# RCVRN – Recoverin in Bos taurus

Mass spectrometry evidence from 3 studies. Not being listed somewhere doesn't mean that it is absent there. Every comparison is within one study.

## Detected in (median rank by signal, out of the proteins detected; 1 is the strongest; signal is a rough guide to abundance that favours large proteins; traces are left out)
  vitreous humor | no. 240 of 1200 (1 study)

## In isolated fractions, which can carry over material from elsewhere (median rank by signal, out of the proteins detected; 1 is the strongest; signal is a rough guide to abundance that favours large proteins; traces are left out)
  retinal rod outer segment discs, soluble fraction | no. 6 of 140 (1 study)
  rod outer segments, membranes | no. 53 of 2900 (1 study)
  retinal rod outer segment discs, membranes | no. 44 of 380 (1 study)
  vitreous humor, extracellular vesicles | no. 250 of 970 (1 study)